Title: SET domain family protein (LDBPK_354620), Leishmania donovani

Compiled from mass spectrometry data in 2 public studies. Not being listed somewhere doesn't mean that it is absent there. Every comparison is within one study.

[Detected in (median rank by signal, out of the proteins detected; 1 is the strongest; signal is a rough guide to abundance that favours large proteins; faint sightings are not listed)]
cultured cells  rank 720 of 5800 (2 studies, 570 to 860)

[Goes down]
Leishmania donovani ornithine decarboxylase deletion (del-odc) promastigotes | 24 h putrescine starvation vs putrescine-supplemented 0 h | 1.7x (n=3)
Leishmania donovani ornithine decarboxylase deletion (del-odc) promastigotes | 48 h putrescine starvation vs putrescine-supplemented 0 h | 2.1x (n=3)
Leishmania donovani spermidine synthase deletion (del-spdsyn) promastigotes | 48 h spermidine starvation vs spermidine-supplemented 0 h | 1.4x (n=3)